Xpo7 (Exportin-7) in Mus musculus (entries 1 to 168 of 337)

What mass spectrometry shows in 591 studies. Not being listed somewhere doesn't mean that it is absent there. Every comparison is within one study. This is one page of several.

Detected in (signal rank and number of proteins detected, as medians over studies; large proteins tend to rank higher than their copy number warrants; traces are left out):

reticulocytes	#26 of 2000 (1 study)
lens fiber cells	#280 of 2300 (1 study)
spermatocytes	#550 of 7000 (1 study)
ML-1 cells	#580 of 7000 (1 study)
NSC-34 cells	#560 of 6300 (1 study)
cortical astrocytes	#600 of 6500 (1 study)
embryo head	#640 of 7400 (1 study)
MII oocytes	#540 of 5200 (3 studies, 410 to 910)
N9 microglia	#640 of 6300 (1 study)
activated CD4+ T cells	#580 of 4600 (2 studies, 400 to 750)
germinal vesicle oocytes	#560 of 3800 (2 studies, 530 to 590)
2-cell embryo	#400 of 1800 (2 studies)
thalamus	#920 of 8800 (1 study)
8-cell embryo	#440 of 1900 (4 studies, 340 to 900)
4-cell embryo	#430 of 1700 (4 studies, 340 to 920)
late 2-cell embryo	#760 of 5200 (2 studies, 560 to 960)
anterior presomitic mesoderm	#940 of 7500 (1 study)
neocortex	#790 of 5100 (1 study)
peritoneal mast cells	#760 of 4700 (1 study)
B cells	#910 of 6800 (2 studies, 670 to 1200)
forebrain	#970 of 7600 (1 study)
somites	#980 of 7500 (1 study)
late 1-cell embryo	#840 of 5200 (2 studies, 640 to 1000)
1-cell embryo	#530 of 2000 (2 studies, 520 to 530)
metaphase II oocytes	#480 of 1600 (1 study)
peritoneal exudate cells	#830 of 4700 (1 study)
lymph node T cells	#1000 of 7000 (1 study)
posterior presomitic mesoderm	#1000 of 7400 (1 study)
full-grown oocytes	#680 of 3200 (2 studies, 600 to 760)
midbrain	#870 of 5100 (1 study)
Th2 cells	#1000 of 7200 (2 studies, 950 to 1100)
head	#960 of 5800 (1 study)
embryo	#940 of 5400 (2 studies, 890 to 990)
spinal cord stem cell cultures	#930 of 4900 (1 study)
glomeruli	#1300 of 9700 (1 study)
immortalized macrophages	#950 of 4900 (1 study)
spermatogonia	#1100 of 5900 (2 studies, 910 to 1200)
prefrontal cortex	#1000 of 5600 (4 studies, 640 to 1300)
activated B cells	#1300 of 7800 (2 studies, 1100 to 1400)
LLC cells	#1100 of 5500 (1 study)
nucleus accumbens	#1100 of 5400 (1 study)
liver endothelial cells	#930 of 4100 (1 study)
retinal progenitor cells	#1000 of 4700 (1 study)
gastruloids	#1000 of 5000 (1 study)
mini-oocytes	#1200 of 6000 (1 study)
CGR8 cells	#1200 of 6000 (1 study)
CD4+ T cells	#1200 of 6600 (8 studies, middle half 870 to 1500)
MH22a cells	#1200 of 6300 (1 study)
brain endothelial cells	#1200 of 5500 (3 studies, 1100 to 2100)
lens	#870 of 3100 (2 studies, 650 to 1100)
B16 cells	#1200 of 5600 (1 study)
cortical neurons (Mus musculus with West Nile virus)	#1100 of 4800 (1 study)
bone marrow	#1100 of 4400 (4 studies, 940 to 1700)
pancreas	#1300 of 7000 (3 studies, 860 to 1900)
morula	#800 of 2400 (4 studies, 400 to 1700)
cortex	#1200 of 5400 (2 studies, 990 to 1400)
bone marrow pro/pre-B cells	#1100 of 4200 (1 study)
corpus callosum	#1200 of 5100 (2 studies, 1100 to 1200)
spleen B cells	#1300 of 5900 (2 studies, 1100 to 1500)
spleen	#1400 of 7000 (10 studies, middle half 1200 to 1600)
naive CD4+ T cells	#1000 of 3500 (4 studies, 590 to 2000)
distal colon	#1300 of 6000 (1 study)
lung fibroblasts	#1500 of 7100 (1 study)
testis	#1300 of 5500 (8 studies, middle half 1100 to 1600)
round spermatids	#1400 of 6100 (2 studies, 1000 to 1800)
cytotoxic T cells	#1500 of 6600 (5 studies, 1400 to 2000)
sperm	#1200 of 4200 (3 studies, 1200 to 1500)
pancreatic cancer cells	#1500 of 7100 (1 study)
activated splenocytes	#1300 of 5000 (1 study)
forebrain excitatory neurons	#1200 of 4700 (1 study)
AML cells	#1400 of 5600 (1 study)
ileum	#1400 of 6100 (1 study)
hypothalamus	#1500 of 6200 (6 studies, 1100 to 1900)
oocytes	#840 of 2000 (8 studies, middle half 690 to 940)
gastric epithelial cells	#1200 of 4400 (1 study)
LM3 cells	#1400 of 5800 (1 study)
B16-F10 cells	#1600 of 7400 (1 study)
neural progenitor cells	#1300 of 4600 (2 studies, 1100 to 1500)
thymus	#1700 of 7800 (3 studies, 960 to 1900)
oocytes and preimplantation embryos	#990 of 2600 (1 study)
blood progenitor cells	#1800 of 8300 (1 study)
naive CD8+ T cells	#1300 of 4700 (2 studies, 1100 to 1600)
T-cell blasts	#1300 of 4100 (1 study)
CD8+ T cells	#1600 of 6600 (13 studies, middle half 1200 to 2100)
dentate gyrus	#1400 of 4700 (1 study)
Ba/F3 cells	#1400 of 4900 (3 studies, 1300 to 1900)
MutuDC cells	#1600 of 6400 (1 study)
proximal colon	#1500 of 5900 (1 study)
cerebral cortex	#1400 of 4800 (14 studies, middle half 1100 to 1600)
muscle stem cells	#1500 of 5900 (2 studies, 1300 to 1700)
neural retina	#1600 of 6200 (2 studies, 1400 to 1800)
natural killer cells	#1400 of 4600 (1 study)
MIN6 cells	#1500 of 5600 (2 studies, 1200 to 1800)
brain	#1500 of 5400 (39 studies, middle half 1200 to 1800)
hepatocytes	#1500 of 5400 (4 studies, 1200 to 3500)
cardiac outflow tract	#1600 of 6200 (1 study)
ovary	#1700 of 6900 (2 studies, 1600 to 1900)
preosteoclasts	#1600 of 5600 (1 study)
back skin	#1300 of 3600 (1 study)
pancreatic epithelial cells	#1500 of 5400 (1 study)
cortical cultures (Mus musculus with Human alphaherpesvirus 1)	#1300 of 4100 (1 study)
T cells	#1700 of 6100 (3 studies, 1000 to 2100)
embryonic stem cells	#1500 of 5000 (24 studies, middle half 990 to 2200)
calvaria	#1500 of 4600 (1 study)
microglia	#1700 of 6100 (8 studies, middle half 1500 to 2400)
ventral tegmental area	#1300 of 3200 (1 study)
podocytes	#1600 of 5500 (2 studies, 1600 to 1700)
striatum	#1600 of 5400 (8 studies, middle half 1200 to 1700)
spinal cord neural stem cells	#1600 of 5400 (1 study)
primary neurons	#2100 of 9200 (1 study)
fibroblasts	#1800 of 6400 (2 studies, 1700 to 1900)
reprogrammed hepatocytes	#1400 of 3800 (1 study)
cerebellum	#1800 of 6300 (6 studies, 1600 to 2200)
lung tumor	#1600 of 5000 (2 studies, 1000 to 2200)
alveolar type 2 cells	#1400 of 3700 (1 study)
medial prefrontal cortex	#1200 of 2400 (1 study)
cortical neurons	#1700 of 5200 (8 studies, middle half 1500 to 1900)
spleen T cells	#1400 of 3300 (1 study)
tenocytes	#1900 of 6200 (1 study)
kidney tubules	#1900 of 6100 (2 studies, 1600 to 2100)
peripheral nerve	#1300 of 2900 (1 study)
embryonic cerebral cortex	#1900 of 6200 (2 studies)
hippocampus	#1600 of 4500 (35 studies, middle half 1200 to 1900)
dorsal root ganglion	#2200 of 7900 (3 studies, 1300 to 2800)
tail tendon	#1200 of 2300 (1 study)
colon epithelial cells	#1900 of 5800 (4 studies, 1200 to 2800)
induced regulatory T cells	#1500 of 3800 (1 study)
liver sinusoidal endothelial cells	#2000 of 6500 (1 study)
bone marrow inflammatory monocytes	#2000 of 6700 (1 study)
blood plasma	#950 of 1400 (3 studies, 200 to 1500)
pelvis	#2000 of 6100 (1 study)
skin fibroblasts	#1900 of 5400 (1 study)
neural stem cells	#1600 of 4000 (3 studies, 1500 to 2400)
blastocyst	#1700 of 4200 (3 studies, 1100 to 1900)
C2C12 cells	#2000 of 6100 (2 studies, 1500 to 2500)
forearm bone	#2100 of 6400 (1 study)
femur	#2000 of 6200 (1 study)
peritoneal macrophages	#2100 of 6800 (1 study)
mammary tumor cells	#1400 of 2700 (1 study)
cortical cultures	#1700 of 4200 (1 study)
pancreatic islets	#2000 of 5900 (5 studies, 1700 to 2500)
hippocampal neurons	#2200 of 7300 (2 studies, 2100 to 2400)
Pfa1 embryonic fibroblasts	#1100 of 1900 (1 study)
Th17 cells	#1800 of 4600 (2 studies, 1700 to 1900)
kidney	#1900 of 5200 (21 studies, middle half 1500 to 2300)
glomerulus	#1900 of 5100 (2 studies)
kidney glomerulus	#2500 of 8800 (1 study)
E0771 cells	#2100 of 6000 (1 study)
bone marrow-derived macrophages	#2100 of 6300 (6 studies, 1500 to 2900)
IMG microglial cells	#2400 of 7700 (2 studies, 2300 to 2500)
embryonic fibroblasts	#2200 of 6400 (21 studies, middle half 1700 to 2700)
MPC3 cells	#1400 of 2500 (1 study)
glomerular endothelial cells	#1700 of 4000 (1 study)
liver	#2000 of 5200 (70 studies, middle half 1500 to 2400)
alveolar macrophages	#1800 of 4000 (1 study)
lung	#2200 of 6300 (14 studies, middle half 1700 to 3100)
splenic red pulp macrophages	#2200 of 6400 (1 study)
sciatic nerve	#2300 of 6400 (5 studies, 1000 to 2400)
large intestine	#2400 of 7300 (1 study)
olfactory bulb	#1700 of 3600 (3 studies, 810 to 2300)
bone marrow neutrophils	#1800 of 4100 (2 studies, 1400 to 2300)
paw skin	#2400 of 6900 (2 studies, 2300 to 2400)
stomach	#2500 of 7700 (3 studies, 2100 to 2800)
inhibitory forebrain neurons	#1800 of 3800 (1 study)
cortico-hippocampal neurons	#1800 of 3800 (1 study)
marginal zone B cells	#2100 of 4900 (1 study)
splenic marginal zone B cells	#2100 of 4900 (1 study)
cultured microglia	#2500 of 7000 (1 study)